**GPX4 (Glutathione peroxidase), Macaca fascicularis**

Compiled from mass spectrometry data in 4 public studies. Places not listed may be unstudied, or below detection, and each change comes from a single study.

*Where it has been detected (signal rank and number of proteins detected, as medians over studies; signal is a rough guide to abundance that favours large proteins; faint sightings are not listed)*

• sperm [no. 20 of 1500 (1 study)]
• spinal cord [no. 300 of 5200 (1 study)]
• cerebral cortex [no. 640 of 5300 (1 study)]
• liver [no. 1500 of 4300 (1 study)]

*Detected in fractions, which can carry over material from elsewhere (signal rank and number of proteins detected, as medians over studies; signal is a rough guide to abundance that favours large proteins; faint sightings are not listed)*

• cerebral cortex, synaptosomes [no. 300 of 7900 (1 study)]